Title: pgrmc1 (Progesterone receptor membrane component 1), Xenopus tropicalis

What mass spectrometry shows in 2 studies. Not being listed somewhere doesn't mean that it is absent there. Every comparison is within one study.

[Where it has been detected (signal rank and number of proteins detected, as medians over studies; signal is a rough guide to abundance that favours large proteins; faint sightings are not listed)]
- toe tip  #620 of 2300 (1 study)
- back skin  #850 of 2100 (1 study)
- embryo  #1100 of 1900 (1 study)

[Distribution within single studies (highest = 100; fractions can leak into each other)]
- toe tip 100, back skin 61, toe tip with claw 10

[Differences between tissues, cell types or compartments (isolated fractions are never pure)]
- clawed inner toe tips vs back skin — Xenopus tropicalis — 4.9× lower (n=3)